Title: ACAA1, 3-ketoacyl-CoA thiolase, peroxisomal, Homo sapiens [P09110] (entries 1 to 253 of 1015)

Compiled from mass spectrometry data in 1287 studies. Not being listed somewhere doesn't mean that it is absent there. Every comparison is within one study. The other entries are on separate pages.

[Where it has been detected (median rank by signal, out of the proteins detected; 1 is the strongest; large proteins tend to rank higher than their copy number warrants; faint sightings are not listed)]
- small intestine epithelium: no. 40 of 890 (1 study)
- primary hepatocytes: no. 120 of 4900 (3 studies, 83 to 160)
- hepatocyte spheroids: no. 110 of 3200 (3 studies, 83 to 120)
- hepatocyte-like cells: no. 110 of 3300 (1 study)
- jejunal enterocytes: no. 150 of 6200 (1 study)
- liver: no. 130 of 4700 (21 studies, middle half 70 to 190)
- induced hepatocytes: no. 160 of 5900 (1 study)
- hepatocytes: no. 140 of 3500 (7 studies, 48 to 170)
- NUGC-4 cells: no. 130 of 2300 (1 study)
- germinal vesicle oocytes: no. 220 of 6000 (1 study)
- oocytes: no. 130 of 1900 (1 study)
- kidney tubulointerstitium: no. 240 of 6800 (1 study)
- 2-cell embryo: no. 250 of 6100 (1 study)
- hepatic progenitor cells: no. 200 of 3400 (1 study)
- HepaRG cells: no. 170 of 2200 (3 studies, 85 to 260)
- SK-BR-3 cells: no. 270 of 5600 (3 studies, 98 to 640)
- jejunal mucosa: no. 290 of 6400 (1 study)
- kidney: no. 190 of 2700 (10 studies, middle half 180 to 310)
- K029A cells: no. 340 of 6600 (1 study)
- intestinal epithelial cell monolayers: no. 340 of 5500 (1 study)
- kidney cortex: no. 310 of 4600 (2 studies, 91 to 530)
- JJN-3 cells: no. 460 of 8400 (1 study)
- intestinal organoid monolayers (Homo sapiens with microbial community): no. 440 of 6300 (1 study)
- OE19 cells: no. 320 of 3200 (1 study)
- iPSC-derived endothelial cells: no. 500 of 6700 (1 study)
- liver spheroids: no. 390 of 3700 (2 studies, 200 to 570)
- SU.86.86 cells: no. 570 of 7900 (1 study)
- urothelial cells (Homo sapiens with BK polyomavirus): no. 590 of 7500 (1 study)
- organotypic epidermis: no. 560 of 6700 (1 study)
- HBLAK cells: no. 340 of 2400 (1 study)
- metastatic pancreatic ductal adenocarcinoma tumor: no. 590 of 7000 (1 study)
- urothelial cells: no. 630 of 7500 (1 study)
- pancreatic duct-like organoids: no. 530 of 5200 (2 studies, 330 to 730)
- cultured adipocytes: no. 580 of 6000 (1 study)
- kidney tubules: no. 530 of 5000 (1 study)
- microglia: no. 640 of 7200 (1 study)
- gastric tumor tissue: no. 290 of 1500 (1 study)
- duodenum: no. 280 of 1300 (2 studies, 240 to 320)
- CA1 region of hippocampus: no. 560 of 5300 (1 study)
- renal proximal tubular epithelial cells: no. 680 of 7500 (1 study)
- skin organoid epidermis: no. 660 of 7100 (1 study)
- renal proximal tubular epithelial cells (Homo sapiens with BK polyomavirus): no. 700 of 7500 (1 study)
- N/TERT-1 keratinocytes: no. 670 of 6900 (1 study)
- MNT-1 cells: no. 640 of 5800 (2 studies, 520 to 750)
- prostate tumor orthograft (Homo sapiens with Mus musculus): no. 460 of 3000 (1 study)
- LS180 cells: no. 870 of 11000 (1 study)
- enteroids: no. 670 of 6300 (1 study)
- ileal surface epithelium: no. 280 of 1100 (1 study)
- adipocytes: no. 540 of 3700 (2 studies, 190 to 880)
- NCI-H929 cells: no. 820 of 8500 (1 study)
- glioma stem cells: no. 750 of 7000 (3 studies, 700 to 1300)
- liver microtissues: no. 320 of 1300 (1 study)
- bronchoalveolar lavage fluid: no. 610 of 4600 (1 study)
- liver metastasis: no. 760 of 7000 (1 study)
- MCF7-TR cells: no. 520 of 3100 (1 study)
- LNCaP cells: no. 650 of 5000 (8 studies, middle half 540 to 790)
- Huh7 cells (Homo sapiens with MERS coronavirus): no. 780 of 6900 (1 study)
- Huh7 cells: no. 790 of 6900 (13 studies, middle half 630 to 1200)
- adipose-derived stem cells: no. 540 of 3100 (1 study)
- Caco-2 cells: no. 680 of 4900 (6 studies, 13 to 1400)
- granulosa cells: no. 620 of 4000 (4 studies, 460 to 1800)
- left ventricle: no. 700 of 5000 (5 studies, 630 to 900)
- MKN45 cells: no. 490 of 2400 (1 study)
- skeletal muscle myotubes: no. 580 of 3400 (2 studies, 370 to 790)
- iPSC-derived microglia: no. 690 of 4800 (4 studies, 520 to 890)
- adrenal gland: no. 820 of 6300 (3 studies, 810 to 1300)
- jejunal enteroids: no. 850 of 6700 (1 study)
- LS1034 cells: no. 930 of 7900 (1 study)
- pericytes: no. 850 of 6500 (1 study)
- BJ fibroblasts: no. 530 of 2500 (1 study)
- iPSC-derived astrocytes: no. 870 of 6800 (4 studies, 400 to 1500)
- hepatic stellate cells: no. 850 of 6400 (1 study)
- valve interstitial cells: no. 930 of 7600 (1 study)
- PEO1 cells: no. 850 of 6300 (1 study)
- NUGC cells: no. 510 of 2200 (1 study)
- hair shaft: no. 230 of 440 (2 studies, 210 to 250)
- proximal tubular epithelial cells: no. 900 of 6400 (1 study)
- HEK293T cells (Homo sapiens with Severe acute respiratory syndrome coronavirus 2): no. 820 of 5200 (1 study)
- glioblastoma stem cells: no. 610 of 2900 (2 studies, 400 to 820)
- myospheres: no. 560 of 2500 (1 study)
- gastric cancer cell lines: no. 980 of 7500 (1 study)
- ReN-derived astrocytes: no. 550 of 2300 (1 study)
- ileum: no. 680 of 3500 (1 study)
- HepAD38 cells: no. 760 of 4400 (1 study)
- AML blasts: no. 900 of 5800 (2 studies, 720 to 1100)
- iPSC-derived macrophages: no. 800 of 4500 (4 studies, 410 to 1100)
- blastocyst: no. 900 of 5800 (1 study)
- macrophages: no. 720 of 3600 (2 studies, 460 to 970)
- CD4+ T cells: no. 1100 of 7700 (2 studies, 960 to 1100)
- monocyte-derived macrophages: no. 790 of 4300 (9 studies, middle half 610 to 990)
- RC-K8 cells: no. 1100 of 7800 (1 study)
- motor cortex: no. 680 of 3000 (1 study)
- KM12C cells: no. 1000 of 6800 (1 study)
- leukemic stem/progenitor cells: no. 1100 of 7800 (1 study)
- right ventricle myocardium: no. 630 of 2600 (1 study)
- alveolar type 2 epithelial cells: no. 640 of 2600 (1 study)
- exocrine pancreas: no. 970 of 5800 (2 studies, 700 to 1200)
- VM-Cub-1 cells: no. 620 of 2400 (1 study)
- left atrium: no. 920 of 5300 (1 study)
- MKN cells: no. 600 of 2200 (1 study)
- aortic smooth muscle cells: no. 930 of 5300 (1 study)
- SK-MEL-28 cells: no. 1100 of 7000 (2 studies, 1000 to 1200)
- HepG2 cells: no. 990 of 5800 (21 studies, middle half 900 to 1500)
- right atrium: no. 940 of 5200 (2 studies, 890 to 990)
- pancreatic β-like cell spheroids: no. 630 of 2400 (1 study)
- tubulointerstitium: no. 470 of 1300 (1 study)
- astrocytes (Homo sapiens with Severe acute respiratory syndrome coronavirus 2): no. 980 of 5600 (1 study)
- peripheral blood leukemia cells: no. 990 of 5600 (3 studies, 940 to 1300)
- luminal progenitor cells: no. 1000 of 5800 (1 study)
- Huh7 cells (Homo sapiens with Severe acute respiratory syndrome coronavirus 2): no. 1000 of 5900 (2 studies, 890 to 1100)
- PC-3 cells: no. 1100 of 6600 (8 studies, middle half 970 to 1700)
- epithelial cells: no. 720 of 2900 (1 study)
- bronchial epithelial cells (Homo sapiens with Severe acute respiratory syndrome-related coronavirus): no. 1000 of 5400 (1 study)
- bronchial epithelial cells: no. 910 of 4600 (2 studies, 800 to 1000)
- SW1463 cells: no. 1300 of 8600 (1 study)
- monocytes: no. 740 of 3000 (3 studies, 600 to 1100)
- HCA2 fibroblasts: no. 600 of 2000 (1 study)
- colon mucosa: no. 840 of 3700 (4 studies, 550 to 1300)
- NCI-H292 cells: no. 620 of 2000 (1 study)
- NCI-H660 cells: no. 1300 of 9500 (1 study)
- astrocytes (Homo sapiens with Human immunodeficiency virus 1 with Severe acute respiratory syndrome coronavirus 2): no. 1000 of 5600 (1 study)
- placenta barrier model: no. 1200 of 7000 (1 study)
- endothelial colony forming cells: no. 1300 of 8300 (1 study)
- glomerulus: no. 740 of 2900 (2 studies, 480 to 1000)
- peripheral blood AML blasts: no. 1000 of 5500 (1 study)
- SW1710 cells: no. 700 of 2500 (1 study)
- medulla oblongata: no. 750 of 2900 (1 study)
- pericytes (Homo sapiens with Severe acute respiratory syndrome coronavirus 2): no. 1100 of 6500 (1 study)
- sputum: no. 660 of 2200 (2 studies, 350 to 980)
- dermal fibroblasts: no. 1000 of 5300 (10 studies, middle half 760 to 1700)
- OVCAR-3 cells: no. 1200 of 7300 (3 studies, 1000 to 1900)
- brain: no. 1000 of 4900 (4 studies, 270 to 1200)
- epidermal keratinocytes: no. 780 of 2900 (3 studies, 490 to 2500)
- entorhinal cortex: no. 990 of 4800 (1 study)
- mature monocyte-derived dendritic cells (Homo sapiens with human herpesvirus 2): no. 890 of 3800 (1 study)
- HT-29 cells: no. 1200 of 7100 (6 studies, 1100 to 3300)
- exocrine pancreas parenchyma: no. 720 of 2500 (1 study)
- bone marrow mesenchymal stromal cells: no. 1000 of 4800 (2 studies, 820 to 1200)
- cardiac fibroblasts: no. 820 of 3200 (2 studies, 590 to 1100)
- LS174T cells: no. 1000 of 4700 (2 studies, 990 to 1000)
- amniotic fluid cells: no. 770 of 2700 (1 study)
- Calu-3 cells: no. 1300 of 7400 (2 studies, 1100 to 1400)
- pericytes (Homo sapiens with Human immunodeficiency virus 1 with Severe acute respiratory syndrome coronavirus 2): no. 1200 of 6500 (1 study)
- premotor cortex: no. 910 of 3700 (1 study)
- sensorimotor cortex: no. 850 of 3200 (1 study)
- DLD-1 cells: no. 930 of 3800 (9 studies, middle half 820 to 1000)
- glioblastoma tumor: no. 840 of 3100 (1 study)
- prostate cancer organoids: no. 1300 of 7100 (1 study)
- MRC-5 cells: no. 1200 of 5900 (1 study)
- bladder cancer cell lines: no. 1100 of 4900 (1 study)
- bronchial epithelial cells (Homo sapiens with Severe acute respiratory syndrome coronavirus 2): no. 1100 of 5400 (1 study)
- subcutaneous adipose tissue: no. 950 of 3900 (3 studies, 800 to 1800)
- Huh7 cells (Homo sapiens with SARS coronavirus): no. 1200 of 6500 (1 study)
- monocyte-derived mature dendritic cells: no. 950 of 3900 (1 study)
- lung tumor: no. 1000 of 4700 (5 studies, 690 to 1600)
- LGG275 astrocytoma cells: no. 1100 of 5300 (1 study)
- high-grade glioma: no. 900 of 3500 (2 studies, 570 to 1200)
- colon goblet cells: no. 1300 of 6800 (1 study)
- middle temporal gyrus: no. 880 of 3200 (1 study)
- cultured breast cell line: no. 1300 of 6900 (1 study)
- Tig120 fibroblasts: no. 910 of 3500 (1 study)
- low-grade serous ovarian carcinoma cell lines: no. 1100 of 5500 (1 study)
- circulating osteoprogenitor cells: no. 830 of 2900 (1 study)
- lung microvascular endothelial cells: no. 1100 of 4600 (1 study)
- testis: no. 970 of 3900 (2 studies, 510 to 1400)
- mature monocyte-derived dendritic cells: no. 960 of 3800 (1 study)
- blood neutrophils: no. 970 of 3800 (9 studies, middle half 920 to 1200)
- parietal cortex: no. 950 of 3700 (1 study)
- iPSC-derived cardiomyocytes: no. 1200 of 6000 (7 studies, 630 to 3000)
- HFF-1 cells (Homo sapiens with Human betaherpesvirus 5): no. 1100 of 5100 (1 study)
- monocyte-derived mature dendritic cells (Homo sapiens with Human alphaherpesvirus 1): no. 990 of 3900 (1 study)
- HPAF-II cells: no. 820 of 2700 (3 studies, 690 to 1100)
- HUVEC-CS cells: no. 1200 of 5900 (1 study)
- QH cells: no. 950 of 3500 (1 study)
- intermediate monocytes: no. 1000 of 4100 (1 study)
- NB4 cells: no. 1100 of 4900 (2 studies, 520 to 1700)
- bile duct: no. 1100 of 4600 (1 study)
- astrocytes: no. 1100 of 4800 (2 studies, 1000 to 1200)
- KYSE-270 cells: no. 1500 of 8300 (1 study)
- occipital cortex: no. 1000 of 3800 (1 study)
- prefrontal cortex: no. 1500 of 8500 (1 study)
- monocyte-derived mature dendritic cells (Homo sapiens with Human alphaherpesvirus 2): no. 1000 of 3900 (1 study)
- meibomian gland carcinoma cells: no. 1000 of 3800 (1 study)
- coronary artery smooth muscle cells: no. 980 of 3600 (2 studies, 820 to 1100)
- SGBS preadipocytes: no. 840 of 2600 (1 study)
- gingival fibroblasts (Homo sapiens with Human alphaherpesvirus 1): no. 1200 of 5200 (1 study)
- perirhinal cortex: no. 1200 of 4900 (1 study)
- differentiated neural progenitor cells: no. 1300 of 5900 (1 study)
- synovial fibroblasts: no. 1000 of 4100 (2 studies, 900 to 1200)
- mesenchymal stem cells: no. 1100 of 4800 (4 studies, 920 to 1900)
- glioblastoma cells: no. 990 of 3600 (7 studies, 500 to 2600)
- dental pulp stem cells: no. 1100 of 4400 (1 study)
- ovarian tumor: no. 1400 of 7300 (3 studies, 1400 to 1800)
- HSC-6 cells: no. 940 of 3200 (1 study)
- colorectal cancer organoids: no. 1100 of 4600 (4 studies, 700 to 1600)
- blood outgrowth endothelial cells: no. 1500 of 8300 (1 study)
- 451Lu cells: no. 1000 of 4000 (1 study)
- craniopharyngioma: no. 1000 of 3600 (1 study)
- heart: no. 990 of 3500 (4 studies, 550 to 1700)
- ME-1 cells: no. 1300 of 5800 (1 study)
- KM12SM cells: no. 1400 of 6700 (1 study)
- Huh1 cells: no. 1300 of 5900 (2 studies, 850 to 1700)
- SKM-1 cells: no. 1300 of 6000 (1 study)
- tumor-associated macrophages: no. 1200 of 4700 (2 studies)
- Calu-3 cells (Homo sapiens with Severe acute respiratory syndrome coronavirus 2): no. 1500 of 7400 (4 studies, 1300 to 2700)
- brown adipocytes: no. 940 of 3100 (1 study)
- mobilized peripheral blood CD34+ cells: no. 1600 of 8300 (1 study)
- prostate tumor xenograft: no. 660 of 1500 (1 study)
- CD34+ hematopoietic stem/progenitor cells: no. 1400 of 7000 (1 study)
- AML cells: no. 1300 of 5800 (4 studies, 980 to 3200)
- prostate: no. 870 of 2500 (3 studies, 710 to 980)
- U-87 MG cells: no. 1500 of 7400 (3 studies, 1100 to 2400)
- RT-112 cells: no. 880 of 2600 (2 studies, 230 to 1500)
- MCF7 and T47D cells: no. 1500 of 7400 (1 study)
- cardiac microtissue: no. 1000 of 3300 (1 study)
- UM-UC-3 cells: no. 980 of 3100 (1 study)
- monocytes (Homo sapiens with Zika virus): no. 940 of 2800 (1 study)
- lymphoma cell lines: no. 1700 of 9100 (1 study)
- MRC-5 cells (Homo sapiens with Simian adenovirus Y25 with Severe acute respiratory syndrome coronavirus 2): no. 1400 of 5900 (1 study)
- SW48 cells: no. 1000 of 3400 (1 study)
- RERF-LC-KJ cells: no. 1000 of 3300 (1 study)
- WM239A cells: no. 1500 of 7200 (1 study)
- mature monocyte-derived dendritic cells (Homo sapiens with human herpesvirus 1): no. 1100 of 3800 (1 study)
- trigeminal ganglion: no. 850 of 2300 (1 study)
- 22Rv1 cells: no. 1300 of 5100 (8 studies, middle half 920 to 1700)
- AGS cells: no. 1300 of 5300 (3 studies, 1300 to 1700)
- retinal pigment epithelium: no. 1500 of 7100 (1 study)
- DKFZ-BT66 cells: no. 1400 of 5700 (1 study)
- BxPC-3 cells: no. 1000 of 3300 (3 studies, 1000 to 1100)
- Caco-2 cells (Homo sapiens with Severe acute respiratory syndrome coronavirus 2): no. 1300 of 5100 (4 studies, 720 to 1700)
- HPAC cells: no. 880 of 2400 (3 studies, 880 to 1100)
- MCF-7 cells: no. 1200 of 4600 (33 studies, middle half 910 to 1700)
- occipital artery: no. 1200 of 4200 (1 study)
- breast tumor: no. 1200 of 4100 (7 studies, 680 to 3300)
- lung: no. 1100 of 3400 (9 studies, middle half 840 to 1100)
- acute myeloid leukemia cells: no. 1200 of 4300 (1 study)
- esophagus: no. 1100 of 3400 (5 studies, 810 to 3500)
- lentoid bodies: no. 1700 of 8700 (1 study)
- cardiac endothelial cells: no. 1700 of 8400 (1 study)
- VL-17A cells: no. 1400 of 6100 (1 study)
- 1321N1 cells: no. 1900 of 11000 (1 study)
- adrenal medulla: no. 910 of 2400 (1 study)
- ovarian carcinoma: no. 1200 of 4400 (1 study)
- EBC-1 cells: no. 1300 of 5000 (2 studies, 750 to 1900)
- interventricular septum: no. 1400 of 5400 (1 study)
- mammary epithelial and breast cancer cell lines: no. 1200 of 4300 (1 study)
- colon organoids: no. 1400 of 5400 (2 studies, 1200 to 1500)
- cancer-associated fibroblasts: no. 1500 of 6700 (2 studies, 1100 to 2000)
- SaOS-2 cells: no. 1600 of 7000 (1 study)
- LP-1 cells: no. 1700 of 8100 (1 study)
- breast: no. 1200 of 4200 (4 studies, 900 to 1700)
- skin fibroblasts: no. 1200 of 4100 (9 studies, middle half 1100 to 1400)
- Huh-7 Lunet cells: no. 970 of 2700 (1 study)